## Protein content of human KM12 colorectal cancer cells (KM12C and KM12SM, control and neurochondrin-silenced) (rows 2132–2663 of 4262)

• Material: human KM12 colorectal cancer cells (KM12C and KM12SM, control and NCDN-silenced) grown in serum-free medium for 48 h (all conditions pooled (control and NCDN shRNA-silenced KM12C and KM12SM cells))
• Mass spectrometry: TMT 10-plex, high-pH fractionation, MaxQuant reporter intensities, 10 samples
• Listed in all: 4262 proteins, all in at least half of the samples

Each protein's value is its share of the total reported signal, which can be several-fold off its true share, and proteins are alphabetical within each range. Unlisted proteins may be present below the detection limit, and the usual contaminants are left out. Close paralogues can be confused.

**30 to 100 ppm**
Gene	Description
AAMP	Angio-associated migratory cell protein
AASS	Alpha-aminoadipic semialdehyde synthase, mitochondrial
AATF	Protein AATF
ABCC1	Multidrug resistance-associated protein 1
ABHD11	sn-1-specific diacylglycerol lipase ABHD11
ABHD12	Lysophosphatidylserine lipase ABHD12
ABHD14B	Putative protein-lysine deacylase ABHD14B
ACADS	Short-chain specific acyl-CoA dehydrogenase, mitochondrial
ACAP2	Arf-GAP with coiled-coil, ANK repeat and PH domain-containing protein 2
ACOT9	Acyl-coenzyme A thioesterase 9, mitochondrial
ACTR1A	Alpha-centractin
ADAM10	Disintegrin and metalloproteinase domain-containing protein 10
ADGRG1	Adhesion G-protein coupled receptor G1
ADSL	Adenylosuccinate lyase
AGPAT5	1-acyl-sn-glycerol-3-phosphate acyltransferase epsilon
AGPS	Alkyldihydroxyacetonephosphate synthase, peroxisomal
ALG2	Alpha-1,3/1,6-mannosyltransferase ALG2
ALG5	Dolichyl-phosphate beta-glucosyltransferase
ALKBH5	RNA demethylase ALKBH5
AMPD2	AMP deaminase 2
ANKLE2	Ankyrin repeat and LEM domain-containing protein 2
ANKRD28	Serine/threonine-protein phosphatase 6 regulatory ankyrin repeat subunit A
ANP32E	Acidic leucine-rich nuclear phosphoprotein 32 family member E
ANXA6	Annexin A6
AP1G1	AP-1 complex subunit gamma-1
APLP2	Amyloid beta precursor like protein 2
APOL2	Apolipoprotein L2
APP	Amyloid-beta precursor protein
APTX	Aprataxin
AQR	RNA helicase aquarius
ARFGAP3	ADP-ribosylation factor GTPase-activating protein 3
ARFGEF1	Brefeldin A-inhibited guanine nucleotide-exchange protein 1
ARHGAP12	Rho GTPase-activating protein 12
ARHGAP18	Rho GTPase-activating protein 18
ARHGAP4	Rho GTPase-activating protein 4
ARHGAP5	Rho GTPase-activating protein 5
ARL1	ADP-ribosylation factor-like protein 1
ARL3	ADP-ribosylation factor-like protein 3
ARMC1	Armadillo repeat-containing protein 1
ARMC10	Armadillo repeat-containing protein 10
ARMC6	Armadillo repeat-containing protein 6
ASCC2	Activating signal cointegrator 1 complex subunit 2
ATP5MJ	ATP synthase F(0) complex subunit j, mitochondrial
ATP6V1G1	V-type proton ATPase subunit G 1
BAG1	BAG family molecular chaperone regulator 1
BCAP29	B-cell receptor-associated protein 29
BET1L	BET1-like protein
BPHL	Serine hydrolase BPHL
BRD2	Bromodomain-containing protein 2
BSPRY	B box and SPRY domain-containing protein
BTF3L4	Transcription factor BTF3 homolog 4
BUD13	BUD13 homolog
BUD23	18S rRNA (guanine-N(7))-methyltransferase
C8orf33	UPF0488 protein C8orf33
CAB39	Calcium-binding protein 39
CACTIN	Splicing factor Cactin
CANT1	Soluble calcium-activated nucleotidase 1
CAPN5	Calpain-5
CBR4	3-oxoacyl-[acyl-carrier-protein] reductase
CCDC59	Thyroid transcription factor 1-associated protein 26
CCDC93	Coiled-coil domain-containing protein 93
CD59	CD59 glycoprotein
CDC20	Cell division cycle protein 20 homolog
CDCA8	Borealin
CDK18	Cyclin-dependent kinase 18
CDKN2AIP	CDKN2A-interacting protein
CDS2	Phosphatidate cytidylyltransferase 2
CDV3	Protein CDV3 homolog
CEMIP	Cell migration-inducing and hyaluronan-binding protein
CEP131	Centrosomal protein of 131 kDa
CEP55	Centrosomal protein of 55 kDa
CGN	Cingulin
CHAMP1	Chromosome alignment-maintaining phosphoprotein 1
CHD8	Chromodomain-helicase-DNA-binding protein 8
CHDH	Choline dehydrogenase, mitochondrial
CHMP5	Charged multivesicular body protein 5
CHUK	Inhibitor of nuclear factor kappa-B kinase subunit alpha
CISD2	CDGSH iron-sulfur domain-containing protein 2
CLASP1	CLIP-associating protein 1
CLIC4	Chloride intracellular channel protein 4
CLIP2	CAP-Gly domain-containing linker protein 2
CLTB	Clathrin light chain B
CNOT10	CCR4-NOT transcription complex subunit 10
CNPY3	Protein canopy homolog 3
COASY	Bifunctional coenzyme A synthase
COG2	Conserved oligomeric Golgi complex subunit 2
COG3	Conserved oligomeric Golgi complex subunit 3
COG7	Conserved oligomeric Golgi complex subunit 7
COPS5	COP9 signalosome complex subunit 5
COQ5	2-methoxy-6-polyprenyl-1,4-benzoquinol methylase, mitochondrial
COQ7	NADPH-dependent 3-demethoxyubiquinone 3-hydroxylase, mitochondrial
COQ8A	Atypical kinase COQ8A, mitochondrial
COQ8B	Atypical kinase COQ8B, mitochondrial
COX7A2L	Cytochrome c oxidase subunit 7A2-like, mitochondrial
CSTF1	Cleavage stimulation factor subunit 1
CTCF	Transcriptional repressor CTCF
CTDP1	RNA polymerase II subunit A C-terminal domain phosphatase
CTSC	Dipeptidyl peptidase 1
CWC22	Pre-mRNA-splicing factor CWC22 homolog
CYB5R1	NADH-cytochrome b5 reductase 1
D2HGDH	D-2-hydroxyglutarate dehydrogenase, mitochondrial
DAG1	Dystroglycan 1
DAZAP1	DAZ-associated protein 1
DCAF8	DDB1- and CUL4-associated factor 8
DCTN3	Dynactin subunit 3
DCTN4	Dynactin subunit 4
DCUN1D5	DCN1-like protein 5
DDX20	Probable ATP-dependent RNA helicase DDX20
DDX39A	ATP-dependent RNA helicase DDX39A
DDX52	Probable ATP-dependent RNA helicase DDX52
DENND4C	DENN domain-containing protein 4C
DHCR24	Delta(24)-sterol reductase
DHRS7B	Dehydrogenase/reductase SDR family member 7B
DIAPH3	Protein diaphanous homolog 3
DIMT1	Dimethyladenosine transferase
DIS3L2	DIS3-like exonuclease 2
DMAC2L	ATP synthase subunit s, mitochondrial
DNAH10	Dynein axonemal heavy chain 10
DNAJC1	DnaJ homolog subfamily C member 1
DNAJC13	DnaJ homolog subfamily C member 13
DNAJC17	DnaJ homolog subfamily C member 17
DNAJC21	DnaJ homolog subfamily C member 21
DOCK1	Dedicator of cytokinesis protein 1
DOCK7	Dedicator of cytokinesis protein 7
DSC2	Desmocollin-2
DUT	Deoxyuridine 5'-triphosphate nucleotidohydrolase, mitochondrial
EARS2	Nondiscriminating glutamyl-tRNA synthetase EARS2, mitochondrial
ECHDC1	Ethylmalonyl-CoA decarboxylase
ECI2	Enoyl-CoA delta isomerase 2
EEF2K	Eukaryotic elongation factor 2 kinase
EEPD1	Endonuclease/exonuclease/phosphatase family domain-containing protein 1
EHF	ETS homologous factor
EIF2B2	Translation initiation factor eIF2B subunit beta
EIF2B3	Translation initiation factor eIF2B subunit gamma
EIF2B4	Translation initiation factor eIF2B subunit delta
EIF3K	Eukaryotic translation initiation factor 3 subunit K
EIF3M	Eukaryotic translation initiation factor 3 subunit M
EIF4E2	Eukaryotic translation initiation factor 4E type 2
EIF4G3	Eukaryotic translation initiation factor 4 gamma 3
EIF6	Eukaryotic translation initiation factor 6
ELOC	Elongin-C
EMC1	ER membrane protein complex subunit 1
EMC2	ER membrane protein complex subunit 2
EMC8	ER membrane protein complex subunit 8
ENOPH1	Enolase-phosphatase E1
EPB41L1	Band 4.1-like protein 1
EPHA2	Ephrin type-A receptor 2
EPS15L1	Epidermal growth factor receptor substrate 15-like 1
ERAP1	Endoplasmic reticulum aminopeptidase 1
EXOC4	Exocyst complex component 4
FADS2	Acyl-CoA 6-desaturase
FAIM	Fas apoptotic inhibitory molecule 1
FAM83D	Protein FAM83D
FBXO21	F-box only protein 21
FIBP	Acidic fibroblast growth factor intracellular-binding protein
FKBP11	Peptidyl-prolyl cis-trans isomerase FKBP11
FLOT1	Flotillin-1
FMR1	Fragile X messenger ribonucleoprotein 1
FN3KRP	Ketosamine-3-kinase
FNBP1L	Formin-binding protein 1-like
FTH1	Ferritin heavy chain
FUCA1	Tissue alpha-L-fucosidase
FUNDC2	FUN14 domain-containing protein 2
FYCO1	FYVE and coiled-coil domain-containing protein 1
GADD45GIP1	Large ribosomal subunit protein mL64
GALK2	N-acetylgalactosamine kinase
GATD3	Glutamine amidotransferase-like class 1 domain-containing protein 3, mitochondrial
GBA1	Lysosomal acid glucosylceramidase
GCDH	Glutaryl-CoA dehydrogenase, mitochondrial
GDA	Guanine deaminase
GDI1	Rab GDP dissociation inhibitor alpha
GET4	Golgi to ER traffic protein 4 homolog
GFM2	Ribosome-releasing factor 2, mitochondrial
GGA1	ADP-ribosylation factor-binding protein GGA1
GIGYF2	GRB10-interacting GYF protein 2
GIT2	ARF GTPase-activating protein GIT2
GLUL	Glutamine synthetase
GNPAT	Dihydroxyacetone phosphate acyltransferase
GNPNAT1	Glucosamine 6-phosphate N-acetyltransferase
GOLGA5	Golgin subfamily A member 5
GPATCH4	G patch domain-containing protein 4
GPATCH8	G patch domain-containing protein 8
GPS1	COP9 signalosome complex subunit 1
GRHPR	Glyoxylate reductase/hydroxypyruvate reductase
GRIPAP1	GRIP1-associated protein 1
GRN	Progranulin
GRSF1	G-rich sequence factor 1
GSDMB	Gasdermin-B
GSTP1	Glutathione S-transferase P
GTF2B	Transcription initiation factor IIB
GTF2H1	General transcription factor IIH subunit 1
GTSE1	G2 and S phase-expressed protein 1
GUF1	Translation factor GUF1, mitochondrial
H2AZ2/H2AZ1	Histone H2A.V
HARS2	Histidine--tRNA ligase, mitochondrial
HAUS6	HAUS augmin-like complex subunit 6
HEBP1	Heme-binding protein 1
HGS	Hepatocyte growth factor-regulated tyrosine kinase substrate
HJURP	Holliday junction recognition protein
HMCES	Abasic site processing protein HMCES
HMGN3	High mobility group nucleosome-binding domain-containing protein 3
HSD17B11	Estradiol 17-beta-dehydrogenase 11
HSD17B2	17-beta-hydroxysteroid dehydrogenase type 2
HSPB1	Heat shock protein beta-1
HSPBP1	Hsp70-binding protein 1
IBTK	Inhibitor of Bruton tyrosine kinase
IDE	Insulin-degrading enzyme
IFI35	Interferon-induced 35 kDa protein
ILK	Scaffold protein ILK
IMP3	U3 small nucleolar ribonucleoprotein protein IMP3
INCENP	Inner centromere protein
INTS12	Integrator complex subunit 12
INTS13	Integrator complex subunit 13
INTS3	Integrator complex subunit 3
IPO11	Importin-11
IPO9	Importin-9
IRF6	Interferon regulatory factor 6
IRS2	Insulin receptor substrate 2
ISCU	Iron-sulfur cluster assembly enzyme ISCU
ITCH	E3 ubiquitin-protein ligase Itchy homolog
IVNS1ABP	Influenza virus NS1A-binding protein
JAK1	Tyrosine-protein kinase JAK1
KAT8	Histone acetyltransferase KAT8
KCMF1	E3 ubiquitin-protein ligase KCMF1
KIAA0319L	Dyslexia-associated protein KIAA0319-like protein
KIF20A	Kinesin-like protein KIF20A
KIF2C	Kinesin-like protein KIF2C
KIF3A	Kinesin-like protein KIF3A
KLC2	Kinesin light chain 2
KRAS	GTPase KRas
KYAT1	Kynurenine--oxoglutarate transaminase 1
LAMB1	Laminin subunit beta-1
LANCL1	Glutathione S-transferase LANCL1
LRRC8A	Volume-regulated anion channel subunit LRRC8A
LRSAM1	E3 ubiquitin-protein ligase LRSAM1
LSM12	Protein LSM12
LTN1	E3 ubiquitin-protein ligase listerin
LYN	Tyrosine-protein kinase Lyn
LYRM4	LYR motif-containing protein 4
MAN1A2	Mannosyl-oligosaccharide 1,2-alpha-mannosidase IB
MAN1B1	Endoplasmic reticulum mannosyl-oligosaccharide 1,2-alpha-mannosidase
MAOA	Amine oxidase [flavin-containing] A
MAP3K20	Mitogen-activated protein kinase kinase kinase 20
MAPK9	Mitogen-activated protein kinase 9
MAPRE2	Microtubule-associated protein RP/EB family member 2
MARCKS	Myristoylated alanine-rich C-kinase substrate
MARS2	Methionine--tRNA ligase, mitochondrial
MCMBP	Mini-chromosome maintenance complex-binding protein
MDN1	Midasin
MFN2	Mitofusin-2
MGAM2	Probable maltase-glucoamylase 2
MGAT5	Alpha-1,6-mannosylglycoprotein 6-beta-N-acetylglucosaminyltransferase A
MMAB	Corrinoid adenosyltransferase MMAB
MMTAG2	Multiple myeloma tumor-associated protein 2
MORC2	ATPase MORC2
MORF4L2	Mortality factor 4-like protein 2
MPHOSPH6	M-phase phosphoprotein 6
MPP7	MAGUK p55 subfamily member 7
MRE11	Double-strand break repair protein MRE11
MRPL21	Large ribosomal subunit protein bL21m
MRPL27	Large ribosomal subunit protein bL27m
MRPL28	Large ribosomal subunit protein bL28m
MRPL57	Large ribosomal subunit protein mL63
MRPL58	Large ribosomal subunit protein mL62
MRPL9	Large ribosomal subunit protein bL9m
MRPS17	Small ribosomal subunit protein uS17m
MRPS24	Small ribosomal subunit protein uS3m
MRPS31	Small ribosomal subunit protein mS31
MRPS34	Small ribosomal subunit protein mS34
MRPS6	Small ribosomal subunit protein bS6m
MRPS7	Small ribosomal subunit protein uS7m
MSRA	Mitochondrial peptide methionine sulfoxide reductase
MT-CO2	Cytochrome c oxidase subunit 2
MTCL1	Microtubule cross-linking factor 1
MTFP1	Mitochondrial fission process protein 1
MTO1	5-taurinomethyluridine-[tRNA] synthase subunit MTO1, mitochondrial
MTRFR	Mitochondrial translation release factor in rescue
MTUS1	Microtubule-associated tumor suppressor 1
MUC5AC	Mucin-5AC
MVB12A	Multivesicular body subunit 12A
MYDGF	Myeloid-derived growth factor
MYL6/MYL6B	Myosin light polypeptide 6
NAA35	N-alpha-acetyltransferase 35, NatC auxiliary subunit
NBN	Nibrin
NCAPG	Condensin complex subunit 3
NCAPH	Condensin complex subunit 2
NCBP3	Nuclear cap-binding protein subunit 3
NCOR1	Nuclear receptor corepressor 1
NDC1	Nucleoporin NDC1
NDRG1	Protein NDRG1
NDUFA12	NADH dehydrogenase [ubiquinone] 1 alpha subcomplex subunit 12
NDUFA13	NADH dehydrogenase [ubiquinone] 1 alpha subcomplex subunit 13
NDUFA4	Cytochrome c oxidase subunit NDUFA4
NDUFA7	NADH dehydrogenase [ubiquinone] 1 alpha subcomplex subunit 7
NDUFB11	NADH dehydrogenase [ubiquinone] 1 beta subcomplex subunit 11, mitochondrial
NDUFB3	NADH dehydrogenase [ubiquinone] 1 beta subcomplex subunit 3
NDUFB9	NADH dehydrogenase [ubiquinone] 1 beta subcomplex subunit 9
NDUFS2	NADH dehydrogenase [ubiquinone] iron-sulfur protein 2, mitochondrial
NDUFS8	NADH dehydrogenase [ubiquinone] iron-sulfur protein 8, mitochondrial
NEDD1	Protein NEDD1
NEK9	Serine/threonine-protein kinase Nek9
NELFCD	Negative elongation factor C/D
NELFE	Negative elongation factor E
NFKB2	Nuclear factor NF-kappa-B p100 subunit
NFS1	Cysteine desulfurase
NIF3L1	NIF3-like protein 1
NIPBL	Nipped-B-like protein
NIPSNAP3A	Protein NipSnap homolog 3A
NMRAL1	NmrA-like family domain-containing protein 1
NOC4L	Nucleolar complex protein 4 homolog
NOL11	Nucleolar protein 11
NOM1	Nucleolar MIF4G domain-containing protein 1
NPC2	NPC intracellular cholesterol transporter 2
NSRP1	Nuclear speckle splicing regulatory protein 1
NT5C	5'(3')-deoxyribonucleotidase, cytosolic type
NT5E	5'-nucleotidase
NUDCD3	NudC domain-containing protein 3
NUDT4B/NUDT11/NUDT10/…	Diphosphoinositol polyphosphate phosphohydrolase NUDT4B
NUP160	Nuclear pore complex protein Nup160
NUP37	Nucleoporin Nup37
NUP50	Nuclear pore complex protein Nup50
NUP85	Nuclear pore complex protein Nup85
NUP88	Nuclear pore complex protein Nup88
OCIAD1	OCIA domain-containing protein 1
OCIAD2	OCIA domain-containing protein 2
OGFR	Opioid growth factor receptor
ORC2	Origin recognition complex subunit 2
ORC6	Origin recognition complex subunit 6
OSBPL11	Oxysterol-binding protein-related protein 11
OXNAD1	Oxidoreductase NAD-binding domain-containing protein 1
OXR1	Oxidation resistance protein 1
PAF1	RNA polymerase II-associated factor 1 homolog
PAFAH1B3	Platelet-activating factor acetylhydrolase IB subunit alpha1
PAIP1	Polyadenylate-binding protein-interacting protein 1
PALS1	Protein PALS1
PARP14	Protein mono-ADP-ribosyltransferase PARP14
PARP4	Protein mono-ADP-ribosyltransferase PARP4
PATL1	Protein PAT1 homolog 1
PAWR	PRKC apoptosis WT1 regulator protein
PCF11	Pre-mRNA cleavage complex 2 protein Pcf11
PCID2	PCI domain-containing protein 2
PDK3	[Pyruvate dehydrogenase (acetyl-transferring)] kinase isozyme 3, mitochondrial
PDP1	[Pyruvate dehydrogenase [acetyl-transferring]]-phosphatase 1, mitochondrial
PDPK1/PDPK2P	3-phosphoinositide-dependent protein kinase 1
PELO	Protein pelota homolog
PHF3	PHD finger protein 3
PHF6	PHD finger protein 6
PI4K2A	Phosphatidylinositol 4-kinase type 2-alpha
PIGS	GPI-anchor transamidase component PIGS
PIK3C2A	Phosphatidylinositol 4-phosphate 3-kinase C2 domain-containing subunit alpha
PIR	Pirin
PLCG1	1-phosphatidylinositol 4,5-bisphosphate phosphodiesterase gamma-1
PLD1	Phospholipase D1
PLEKHA5	Pleckstrin homology domain-containing family A member 5
PODXL	Podocalyxin
POGLUT3	Protein O-glucosyltransferase 3
POLD2	DNA polymerase delta subunit 2
POLDIP2	Polymerase delta-interacting protein 2
POLRMT	DNA-directed RNA polymerase, mitochondrial
PPAN	Suppressor of SWI4 1 homolog
PPM1B	Protein phosphatase 1B
PPP1R2	Protein phosphatase inhibitor 2
PPP3CA	Protein phosphatase 3 catalytic subunit alpha
PRCC	Proline-rich protein PRCC
PRDX4	Peroxiredoxin-4
PREPL	Prolyl endopeptidase-like
PRKCA	Protein kinase C alpha type
PRORP	Mitochondrial ribonuclease P catalytic subunit
PRPSAP1	Phosphoribosyl pyrophosphate synthase-associated protein 1
PSMD5	26S proteasome non-ATPase regulatory subunit 5
PSME3	Proteasome activator complex subunit 3
PSPH	Phosphoserine phosphatase
PTER	N-acetyltaurine hydrolase
PURB	Transcriptional regulator protein Pur-beta
PVR	Poliovirus receptor
RAB13	Ras-related protein Rab-13
RAB18	Ras-related protein Rab-18
RAB29	Ras-related protein Rab-7L1
RAB3GAP2	Rab3 GTPase-activating protein non-catalytic subunit
RAB4A	Ras-related protein Rab-4A
RAB5A	Ras-related protein Rab-5A
RABEP2	Rab GTPase-binding effector protein 2
RABGAP1	Rab GTPase-activating protein 1
RANBP3	Ran-binding protein 3
RAP1A	Ras-related protein Rap-1A
RAPGEF6	Rap guanine nucleotide exchange factor 6
RBBP4	Histone-binding protein RBBP4
RBBP9	Serine hydrolase RBBP9
RBM15	RNA-binding protein 15
RBM19	Probable RNA-binding protein 19
RBM27	RNA-binding protein 27
RBM34	RNA-binding protein 34
RBM6	RNA-binding protein 6
RBMXL1	RNA binding motif protein, X-linked-like-1
RDH14	Retinol dehydrogenase 14
RECQL5	ATP-dependent DNA helicase Q5
REL	Proto-oncogene c-Rel
RELA	Transcription factor p65
RFC2	Replication factor C subunit 2
RFC3	Replication factor C subunit 3
RFC4	Replication factor C subunit 4
RFC5	Replication factor C subunit 5
RHOG	Rho-related GTP-binding protein RhoG
RIPK1	Receptor-interacting serine/threonine-protein kinase 1
RLIG1	RNA ligase 1
RMI1	RecQ-mediated genome instability protein 1
RPL22L1	Ribosomal protein eL22-like
RPL36AL	Ribosomal protein eL42-like
RRAGC	Ras-related GTP-binding protein C
RRP7A	Ribosomal RNA-processing protein 7 homolog A
RTF2	Replication termination factor 2
RTN4IP1	NAD(P)H oxidoreductase RTN4IP1, mitochondrial
RUSF1	RUS family member 1
RYBP	RING1 and YY1-binding protein
SDE2	Splicing regulator SDE2
SDF4	45 kDa calcium-binding protein
SERF2	Small EDRK-rich factor 2
SETX	Probable helicase senataxin
SH3BGRL3	SH3 domain-binding glutamic acid-rich-like protein 3
SH3GLB1	Endophilin-B1
SHCBP1	SHC SH2 domain-binding protein 1
SIRT2	NAD-dependent protein deacetylase sirtuin-2
SKIC8	Superkiller complex protein 8
SLBP	Histone RNA hairpin-binding protein
SLC25A1	Tricarboxylate transport protein, mitochondrial
SLC25A22/SLC25A18	Mitochondrial glutamate carrier 1
SLC25A46	Mitochondrial outer membrane protein SLC25A46
SLC30A9	Proton-coupled zinc antiporter SLC30A9, mitochondrial
SLC35B2	Adenosine 3'-phospho 5'-phosphosulfate transporter 1
SLC35E1	Solute carrier family 35 member E1
SLC4A1AP	Kanadaptin
SLC4A2	Anion exchange protein 2
SMC5	Structural maintenance of chromosomes protein 5
SMC6	Structural maintenance of chromosomes protein 6
SMNDC1	Survival of motor neuron-related-splicing factor 30
SMPD4	Sphingomyelin phosphodiesterase 4
SNU13	NHP2-like protein 1
SNX9	Sorting nexin-9
SOD1	Superoxide dismutase [Cu-Zn]
SOX9/SOX8/SOX10	Transcription factor SOX-9
SPECC1L	Cytospin-A
SPG21	Maspardin
SPG7	Mitochondrial inner membrane m-AAA protease component paraplegin
SPRYD7	SPRY domain-containing protein 7
SQLE	Squalene monooxygenase
SRCAP	Helicase SRCAP
SSR4	Translocon-associated protein subunit delta
SSRP1	FACT complex subunit SSRP1
SSU72	RNA polymerase II subunit A C-terminal domain phosphatase SSU72
ST14	Suppressor of tumorigenicity 14 protein
ST3GAL4	CMP-N-acetylneuraminate-beta-galactosamide-alpha-2,3-sialyltransferase 4
STAM	Signal transducing adapter molecule 1
STAM2	Signal transducing adapter molecule 2
STBD1	Starch-binding domain-containing protein 1
STIM1	Stromal interaction molecule 1
STK38L	Serine/threonine-protein kinase 38-like
STK4	Serine/threonine-protein kinase 4
STX3	Syntaxin-3
SYNE2	Nesprin-2
TAP1	Antigen peptide transporter 1
TAP2	Antigen peptide transporter 2
TBK1	Serine/threonine-protein kinase TBK1
TDRD7	Tudor domain-containing protein 7
TEX10	Testis-expressed protein 10
TEX264	Testis-expressed protein 264
TGOLN2	Trans-Golgi network integral membrane protein 2
THOC1	THO complex subunit 1
THOC5	THO complex subunit 5
TIGAR	Fructose-2,6-bisphosphatase TIGAR
TIMM22	Mitochondrial import inner membrane translocase subunit Tim22
TIMM29	Mitochondrial import inner membrane translocase subunit Tim29
TIMMDC1	Complex I assembly factor TIMMDC1, mitochondrial
TK1	Thymidine kinase, cytosolic
TMED1	Transmembrane emp24 domain-containing protein 1
TMTC3	Protein O-mannosyl-transferase TMTC3
TOMM40	Mitochondrial import receptor subunit TOM40 homolog
TP53	Cellular tumor antigen p53
TP53BP1	TP53-binding protein 1
TP53I3	Quinone oxidoreductase PIG3
TPD52	Tumor protein D52
TPD52L1	Tumor protein D53
TRA2B	Transformer-2 protein homolog beta
TRAPPC11	Trafficking protein particle complex subunit 11
TRAPPC9	Trafficking protein particle complex subunit 9
TRIM33	E3 ubiquitin-protein ligase TRIM33
TRIP11	Thyroid receptor-interacting protein 11
TRMT1	tRNA (guanine(26)-N(2))-dimethyltransferase
TRMT10A	tRNA methyltransferase 10 homolog A
TRMT1L	tRNA (guanine(27)-N(2))-dimethyltransferase
TRUB1	Pseudouridylate synthase TRUB1
TSPO	Translocator protein
TTC1	Tetratricopeptide repeat protein 1
TUBA1C/TUBA8	Tubulin alpha-1C chain
TWNK	Twinkle mtDNA helicase
UAP1	UDP-N-acetylhexosamine pyrophosphorylase
UBAP2	Ubiquitin-associated protein 2
UBE2I	SUMO-conjugating enzyme UBC9
UBE4A	Ubiquitin conjugation factor E4 A
UBE4B	Ubiquitin conjugation factor E4 B
UBP1	Upstream-binding protein 1
UBR5	E3 ubiquitin-protein ligase UBR5
UBXN7	UBX domain-containing protein 7
UIMC1	BRCA1-A complex subunit RAP80
ULBP2	UL16-binding protein 2
UPF2	Regulator of nonsense transcripts 2
UQCRQ	Cytochrome b-c1 complex subunit 8
URB1	Nucleolar pre-ribosomal-associated protein 1
USP39	Ubiquitin carboxyl-terminal hydrolase 39
USP47	Ubiquitin carboxyl-terminal hydrolase 47
UTP11	Probable U3 small nucleolar RNA-associated protein 11
UTP25	U3 small nucleolar RNA-associated protein 25 homolog
UTP6	U3 small nucleolar RNA-associated protein 6 homolog
VBP1	Prefoldin subunit 3
VIL1	Villin-1
VPS13C	Intermembrane lipid transfer protein VPS13C
VPS36	Vacuolar protein-sorting-associated protein 36
VPS45	Vacuolar protein sorting-associated protein 45
VPS50	Syndetin
VTA1	Vacuolar protein sorting-associated protein VTA1 homolog
WASF2	Actin-binding protein WASF2
WDR46	WD repeat-containing protein 46
XAB2	Pre-mRNA-splicing factor SYF1
XRCC1	DNA repair protein XRCC1
YEATS4	YEATS domain-containing protein 4
YTHDC2	3'-5' RNA helicase YTHDC2
ZC3H13	Zinc finger CCCH domain-containing protein 13
ZC3H14	Zinc finger CCCH domain-containing protein 14
ZCCHC9	Zinc finger CCHC domain-containing protein 9
ZDHHC13	Palmitoyltransferase ZDHHC13
ZDHHC20/ZDHHC2	Palmitoyltransferase ZDHHC20
ZFYVE16	Zinc finger FYVE domain-containing protein 16
ZNF598	E3 ubiquitin-protein ligase ZNF598